IntraMembrane Protease (IMPAS) family (imp-1) in Caenorhabditis elegans

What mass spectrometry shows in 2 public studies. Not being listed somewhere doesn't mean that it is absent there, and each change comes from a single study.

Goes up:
* cisplatin (300 ug/ml, 6 h) vs untreated, in sek-1 mutants, in 1-day-old adult Caenorhabditis elegans sek-1 mutant worms: 1.3-fold (n=4)

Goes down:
* UV-B (60 mJ/cm2, 6 h) vs mock treatment, in whole L1 larvae of Caenorhabditis elegans (wild type N2): 3.4-fold (n=5)
* UV-B (60 mJ/cm2, 6 h) vs mock treatment, in whole L1 larvae of Caenorhabditis elegans lin-52(n771) mutants: 8.9-fold (n=5)